## Danio rerio Metalloendopeptidase (bmp1a)

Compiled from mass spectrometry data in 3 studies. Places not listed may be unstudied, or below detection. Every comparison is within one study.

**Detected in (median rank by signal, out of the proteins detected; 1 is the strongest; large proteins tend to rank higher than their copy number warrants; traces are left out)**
embryo [#1700 of 3800 (1 study)]
larval trunk [#3000 of 6800 (1 study)]

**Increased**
zebrafish PAC2 embryonic cell line cultured cells; day 14 (stationary phase) vs day 8 (exponential phase): 3.2x (n=4)